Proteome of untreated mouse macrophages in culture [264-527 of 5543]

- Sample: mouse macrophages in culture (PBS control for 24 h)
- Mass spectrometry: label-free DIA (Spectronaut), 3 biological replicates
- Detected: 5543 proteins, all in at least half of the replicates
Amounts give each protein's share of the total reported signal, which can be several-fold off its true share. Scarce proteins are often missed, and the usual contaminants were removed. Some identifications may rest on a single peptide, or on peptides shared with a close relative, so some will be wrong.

Rank	Gene	Protein	Share (%)
264	Rab10	Ras-related protein Rab-10	0.066
265	Coro1c	Coronin-1C	0.066
266	Rab6a	Ras-related protein Rab-6A	0.066
267	Fn1	Fibronectin	0.065
268	Npc1	NPC intracellular cholesterol transporter 1	0.065
269	Rhoa	Transforming protein RhoA	0.065
270	Ddx17	Probable ATP-dependent RNA helicase DDX17	0.065
271	Scpep1	Retinoid-inducible serine carboxypeptidase	0.065
272	Arf5	ADP-ribosylation factor 5	0.065
273	Rps15a	Small ribosomal subunit protein uS8	0.064
274	Vwa5a	von Willebrand factor A domain-containing protein 5A	0.064
275	Niban2	Protein Niban 2	0.064
276	Rpl27	Large ribosomal subunit protein eL27	0.064
277	Ywhae	14-3-3 protein epsilon	0.064
278	Sgpl1	Sphingosine-1-phosphate lyase 1	0.064
279	Phb1	Prohibitin 1	0.064
280	Set	Protein SET	0.064
281	Pcbp2	Poly(rC)-binding protein 2	0.064
282	Pebp1	Phosphatidylethanolamine-binding protein 1	0.063
283	Rpl10a	Large ribosomal subunit protein uL1	0.063
284	Fdps	Farnesyl pyrophosphate synthase	0.063
285	Arl6ip5	PRA1 family protein 3	0.063
286	Cd9	CD9 antigen	0.062
287	Tpm4	Tropomyosin alpha-4 chain	0.062
288	Rpl11	Large ribosomal subunit protein uL5	0.062
289	Lmnb1	Lamin-B1	0.062
290	Sh3bgrl	Adapter Sh3bgrl	0.062
291	Ptbp1	Polypyrimidine tract-binding protein 1	0.062
292	Flnc	Filamin-C	0.062
293	Hspa4	Heat shock 70 kDa protein 4	0.062
294	Atp6v1c1	V-type proton ATPase subunit C 1	0.061
295	Rbbp4	Histone-binding protein RBBP4	0.061
296	Grn	Progranulin	0.061
297	Syncrip	Heterogeneous nuclear ribonucleoprotein Q	0.06
298	Eef1g	Elongation factor 1-gamma	0.06
299	Rap2a	Ras-related protein Rap-2a	0.06
300	Sec61g	Protein transport protein Sec61 subunit gamma	0.06
301	Mvp	Major vault protein	0.059
302	Ppp2r1a	Serine/threonine-protein phosphatase 2A 65 kDa regulatory subunit A alpha isoform	0.059
303	Hnrnph1	Heterogeneous nuclear ribonucleoprotein H	0.058
304	Atp5pd	ATP synthase peripheral stalk subunit d, mitochondrial	0.058
305	Idh2	Isocitrate dehydrogenase [NADP], mitochondrial	0.058
306	Rps24	Small ribosomal subunit protein eS24	0.058
307	Ctsc	Dipeptidyl peptidase 1	0.058
308	Rpl17	Large ribosomal subunit protein uL22	0.058
309	Rpl18a	Large ribosomal subunit protein eL20	0.058
310	Pcbp1	Poly(rC)-binding protein 1	0.058
311	Itgb5	Integrin beta-5	0.057
312	Ehd4	EH domain-containing protein 4	0.057
313	Tmed9	Transmembrane emp24 domain-containing protein 9	0.057
314	Psmb2	Proteasome subunit beta type-2	0.057
315	Npm1	Nucleophosmin	0.057
316	Ostf1	Osteoclast-stimulating factor 1	0.056
317	Coro1a	Coronin-1A	0.056
318	Ybx1	Y-box-binding protein 1	0.056
319	Lrpap1	Alpha-2-macroglobulin receptor-associated protein	0.056
320	Ddx3x	ATP-dependent RNA helicase DDX3X	0.056
321	Hprt1	Hypoxanthine-guanine phosphoribosyltransferase	0.056
322	Uba1	Ubiquitin-like modifier-activating enzyme 1	0.056
323	Alox5ap	Arachidonate 5-lipoxygenase-activating protein	0.055
324	Cct2	T-complex protein 1 subunit beta	0.055
325	Eef1b	Elongation factor 1-beta	0.055
326	Rap1b	Ras-related protein Rap-1b	0.054
327	Rps27l	Small ribosomal subunit protein eS27-like	0.054
328	Manf	Mesencephalic astrocyte-derived neurotrophic factor	0.054
329	Hnrnpc	Heterogeneous nuclear ribonucleoproteins C1/C2	0.054
330	Got2	Aspartate aminotransferase, mitochondrial	0.054
331	Anxa6	Annexin A6	0.053
332	Khsrp	Far upstream element-binding protein 2	0.053
333	Arpc2	Actin-related protein 2/3 complex subunit 2	0.052
334	Tmsb10	Thymosin beta-10	0.052
335	Tmpo	Lamina-associated polypeptide 2, isoforms alpha/zeta	0.052
336	Ctsl	Procathepsin L	0.052
337	Akr1b1	Aldo-keto reductase family 1 member B1	0.052
338	Hnrnpl	Heterogeneous nuclear ribonucleoprotein L	0.052
339	Tmem43	Transmembrane protein 43	0.051
340	Tuba1a	Tubulin alpha-1A chain	0.051
341	Abracl	Costars family protein ABRACL	0.051
342	Anp32a	Acidic leucine-rich nuclear phosphoprotein 32 family member A	0.051
343	Arl8a	ADP-ribosylation factor-like protein 8A	0.051
344	Rap2b	Ras-related protein Rap-2b	0.05
345	Stt3a	Dolichyl-diphosphooligosaccharide--protein glycosyltransferase subunit STT3A	0.05
346	Eef1d	Elongation factor 1-delta	0.05
347	Adss1	Adenylosuccinate synthetase isozyme 1	0.049
348	Man2b1	Lysosomal alpha-mannosidase	0.049
349	Rpl18	Large ribosomal subunit protein eL18	0.049
350	Hint1	Adenosine 5'-monophosphoramidase HINT1	0.049
351	Gstm1	Glutathione S-transferase Mu 1	0.049
352	Trim28	Transcription intermediary factor 1-beta	0.049
353	Snx2	Sorting nexin-2	0.049
354	Mcm3	DNA replication licensing factor MCM3	0.048
355	Rps20	Small ribosomal subunit protein uS10	0.048
356	Snx3	Sorting nexin-3	0.048
357	Atp1a1	Sodium/potassium-transporting ATPase subunit alpha-1	0.048
358	Fermt3	Fermitin family homolog 3	0.048
359	Abhd12	Lysophosphatidylserine lipase ABHD12	0.047
360	Rpl31	Large ribosomal subunit protein eL31	0.047
361	Alcam	CD166 antigen	0.047
362	Idh3a	Isocitrate dehydrogenase [NAD] subunit alpha, mitochondrial	0.047
363	H1-1	Histone H1.1	0.047
364	Psma7	Proteasome subunit alpha type-7	0.047
365	Prdx4	Peroxiredoxin-4	0.046
366	Glb1	Beta-galactosidase	0.046
367	Osbpl8	Oxysterol-binding protein-related protein 8	0.046
368	Psmc3	26S proteasome regulatory subunit 6A	0.046
369	Arpc4	Actin-related protein 2/3 complex subunit 4	0.046
370	Msr1	Macrophage scavenger receptor types I and II	0.046
371	C1qbp	Complement component 1 Q subcomponent-binding protein, mitochondrial	0.045
372	Lman2	Vesicular integral-membrane protein VIP36	0.045
373	Hsp90aa1	Heat shock protein HSP 90-alpha	0.045
374	Itgam	Integrin alpha-M	0.045
375	Slc25a11	Mitochondrial 2-oxoglutarate/malate carrier protein	0.045
376	Dync1h1	Cytoplasmic dynein 1 heavy chain 1	0.045
377	Hp1bp3	Heterochromatin protein 1-binding protein 3	0.045
378	Stx7	Syntaxin-7	0.045
379	Hadhb	Trifunctional enzyme subunit beta, mitochondrial	0.045
380	Arhgdib	Rho GDP-dissociation inhibitor 2	0.045
381	Lgals3bp	Galectin-3-binding protein	0.044
382	Rplp0	Large ribosomal subunit protein uL10	0.044
383	Pdia4	Protein disulfide-isomerase A4	0.044
384	Capns1	Calpain small subunit 1	0.044
385	Rpl3	Large ribosomal subunit protein uL3	0.044
386	Gulo	L-gulonolactone oxidase	0.044
387	Rpl9	Large ribosomal subunit protein uL6	0.044
388	Napa	Alpha-soluble NSF attachment protein	0.044
389	Dpp7	Dipeptidyl peptidase 2	0.044
390	Rac2	Ras-related C3 botulinum toxin substrate 2	0.044
391	Tpd52	Tumor protein D52	0.043
392	Pnp	Purine nucleoside phosphorylase	0.043
393	Atp6v1g1	V-type proton ATPase subunit G 1	0.043
394	Eftud2	116 kDa U5 small nuclear ribonucleoprotein component	0.043
395	Ube2l3	Ubiquitin-conjugating enzyme E2 L3	0.042
396	Tpp1	Tripeptidyl-peptidase 1	0.042
397	Snu13	NHP2-like protein 1	0.042
398	Vapa	Vesicle-associated membrane protein-associated protein A	0.042
399	Ganab	Neutral alpha-glucosidase AB	0.042
400	Atp5f1c	ATP synthase F(1) complex subunit gamma, mitochondrial	0.042
401	Capn2	Calpain-2 catalytic subunit	0.042
402	Prdx3	Thioredoxin-dependent peroxide reductase, mitochondrial	0.042
403	Prkcsh	Glucosidase 2 subunit beta	0.042
404	Rpl5	Large ribosomal subunit protein uL18	0.042
405	Plbd2	Putative phospholipase B-like 2	0.042
406	Ipo5	Importin-5	0.042
407	Ppp2cb	Serine/threonine-protein phosphatase 2A catalytic subunit beta isoform	0.042
408	Rab5a	Ras-related protein Rab-5A	0.041
409	Cyrib	CYFIP-related Rac1 interactor B	0.041
410	Hadha	Trifunctional enzyme subunit alpha, mitochondrial	0.041
411	Rab5c	Ras-related protein Rab-5C	0.041
412	H2-K1	H-2 class I histocompatibility antigen, K-B alpha chain	0.041
413	Cyb5a	Cytochrome b5	0.041
414	Tardbp	TAR DNA-binding protein 43	0.041
415	Serpinb6	Serpin B6	0.041
416	Sfpq	Splicing factor, proline- and glutamine-rich	0.041
417	Rpl35a	Large ribosomal subunit protein eL33	0.041
418	Ptges3	Prostaglandin E synthase 3	0.041
419	Rpl19	Large ribosomal subunit protein eL19	0.04
420	Hcls1	Hematopoietic lineage cell-specific protein	0.04
421	Srsf7	Serine/arginine-rich splicing factor 7	0.04
422	Gm2a	Ganglioside GM2 activator	0.04
423	Naca	Nascent polypeptide-associated complex subunit alpha, muscle-specific form	0.04
424	Ywhab	14-3-3 protein beta/alpha	0.039
425	Myo1e	Unconventional myosin-Ie	0.039
426	Atp6v1f	V-type proton ATPase subunit F	0.039
427	Psma1	Proteasome subunit alpha type-1	0.039
428	Rpl38	Large ribosomal subunit protein eL38	0.039
429	Tgm2	Protein-glutamine gamma-glutamyltransferase 2	0.039
430	Scp2	Sterol carrier protein 2	0.039
431	Fkbp2	Peptidyl-prolyl cis-trans isomerase FKBP2	0.039
432	Atp2a2	Sarcoplasmic/endoplasmic reticulum calcium ATPase 2	0.039
433	Ncstn	Nicastrin	0.039
434	Elovl1	Very long chain fatty acid elongase 1	0.039
435	Eif4h	Eukaryotic translation initiation factor 4H	0.038
436	Blvra	Biliverdin reductase A	0.038
437	Rab14	Ras-related protein Rab-14	0.038
438	Dnajb11	DnaJ homolog subfamily B member 11	0.038
439	Nsf	Vesicle-fusing ATPase	0.038
440	Ndufa4	Cytochrome c oxidase subunit NDUFA4	0.038
441	Sec61b	Protein transport protein Sec61 subunit beta	0.038
442	Cct8	T-complex protein 1 subunit theta	0.038
443	Caprin1	Caprin-1	0.038
444	Ube2n	Ubiquitin-conjugating enzyme E2 N	0.037
445	Rpl22	Large ribosomal subunit protein eL22	0.037
446	Snap23	Synaptosomal-associated protein 23	0.037
447	Ranbp1	Ran-specific GTPase-activating protein	0.037
448	Pdha1	Pyruvate dehydrogenase E1 component subunit alpha, somatic form, mitochondrial	0.037
449	Rrbp1	Ribosome-binding protein 1	0.037
450	Cox7a2	Cytochrome c oxidase subunit 7A2, mitochondrial	0.037
451	Mtpn	Myotrophin	0.037
452	Psmd2	26S proteasome non-ATPase regulatory subunit 2	0.037
453	Eno3	Beta-enolase	0.037
454	Rnps1	RNA-binding protein with serine-rich domain 1	0.037
455	Rps11	Small ribosomal subunit protein uS17	0.037
456	Pld3	5'-3' exonuclease PLD3	0.037
457	Stt3b	Dolichyl-diphosphooligosaccharide--protein glycosyltransferase subunit STT3B	0.037
458	Icam1	Intercellular adhesion molecule 1	0.037
459	Elavl1	ELAV-like protein 1	0.036
460	Atp6v1h	V-type proton ATPase subunit H	0.036
461	Prdx2	Peroxiredoxin-2	0.036
462	Rps7	Small ribosomal subunit protein eS7	0.036
463	U2af2	Splicing factor U2AF 65 kDa subunit	0.036
464	Acly	ATP-citrate synthase	0.036
465	Vps35	Vacuolar protein sorting-associated protein 35	0.036
466	Pa2g4	Proliferation-associated protein 2G4	0.036
467	Eif4g1	Eukaryotic translation initiation factor 4 gamma 1	0.035
468	Ndufv2	NADH dehydrogenase [ubiquinone] flavoprotein 2, mitochondrial	0.035
469	Tubb2a	Tubulin beta-2A chain	0.035
470	Psmb1	Proteasome subunit beta type-1	0.035
471	Cycs	Cytochrome c, somatic	0.035
472	Oxct1	Succinyl-CoA:3-ketoacid coenzyme A transferase 1, mitochondrial	0.035
473	Cbx3	Chromobox protein homolog 3	0.035
474	Atp6v0a1	V-type proton ATPase 116 kDa subunit a 1	0.035
475	Snd1	Staphylococcal nuclease domain-containing protein 1	0.035
476	Cct3	T-complex protein 1 subunit gamma	0.035
477	Usp5	Ubiquitin carboxyl-terminal hydrolase 5	0.035
478	Slc25a24	Mitochondrial adenyl nucleotide antiporter SLC25A24	0.035
479	Fubp1	Far upstream element-binding protein 1	0.035
480	Gng2	Guanine nucleotide-binding protein G(I)/G(S)/G(O) subunit gamma-2	0.035
481	Myl1/Myl3	Myosin light chain 1/3, skeletal muscle isoform	0.035
482	Erp44	Endoplasmic reticulum resident protein 44	0.035
483	Phb2	Prohibitin-2	0.034
484	Atox1	Copper transport protein ATOX1	0.034
485	Nme1	Nucleoside diphosphate kinase A	0.034
486	Fau	Ubiquitin-like FUBI-ribosomal protein eS30 fusion protein	0.034
487	Atic	Bifunctional purine biosynthesis protein ATIC	0.034
488	Cct5	T-complex protein 1 subunit epsilon	0.034
489	Rhog	Rho-related GTP-binding protein RhoG	0.034
490	Psmb8	Proteasome subunit beta type-8	0.034
491	Ppp1ca	Serine/threonine-protein phosphatase PP1-alpha catalytic subunit	0.034
492	Eif3c	Eukaryotic translation initiation factor 3 subunit C	0.034
493	Ahcy	Adenosylhomocysteinase	0.034
494	Afg2a	ATPase family gene 2 protein homolog A	0.033
495	Tmem258	Dolichyl-diphosphooligosaccharide--protein glycosyltransferase subunit TMEM258	0.033
496	Dhx9	ATP-dependent RNA helicase A	0.033
497	Pgrmc1	Membrane-associated progesterone receptor component 1	0.033
498	Hsd17b12	Very-long-chain 3-oxoacyl-CoA reductase	0.033
499	Dld	Dihydrolipoyl dehydrogenase, mitochondrial	0.033
500	G3bp1	Ras GTPase-activating protein-binding protein 1	0.033
501	Sdcbp	Syntenin-1	0.033
502	Mdh1	Malate dehydrogenase, cytoplasmic	0.033
503	Dlst	Dihydrolipoyllysine-residue succinyltransferase component of 2-oxoglutarate dehydrogenase complex, mitochondrial	0.033
504	Usp14	Ubiquitin carboxyl-terminal hydrolase 14	0.032
505	Txndc5	Thioredoxin domain-containing protein 5	0.032
506	Prkar1a	cAMP-dependent protein kinase type I-alpha regulatory subunit	0.032
507	Tcp1	T-complex protein 1 subunit alpha	0.032
508	Mapk3	Mitogen-activated protein kinase 3	0.032
509	Smpdl3a	Cyclic GMP-AMP phosphodiesterase SMPDL3A	0.032
510	Fth1	Ferritin heavy chain	0.032
511	Atp2b1	Plasma membrane calcium-transporting ATPase 1	0.032
512	Tor1aip1	Torsin-1A-interacting protein 1	0.032
513	Flnb	Filamin-B	0.032
514	Myof	Myoferlin	0.032
515	Tmem109	Voltage-gated monoatomic cation channel TMEM109	0.032
516	Hk3	Hexokinase-3	0.032
517	Ahsa1	Activator of 90 kDa heat shock protein ATPase homolog 1	0.032
518	Txnl1	Thioredoxin-like protein 1	0.032
519	Tmod3	Tropomodulin-3	0.032
520	Dctn2	Dynactin subunit 2	0.032
521	Psma5	Proteasome subunit alpha type-5	0.032
522	Gclm	Glutamate--cysteine ligase regulatory subunit	0.032
523	Mybbp1a	Myb-binding protein 1A	0.032
524	Timm13	Mitochondrial import inner membrane translocase subunit Tim13	0.031
525	Txndc17	Thioredoxin domain-containing protein 17	0.031
526	Stip1	Stress-induced-phosphoprotein 1	0.031
527	Tuba4a	Tubulin alpha-4A chain	0.031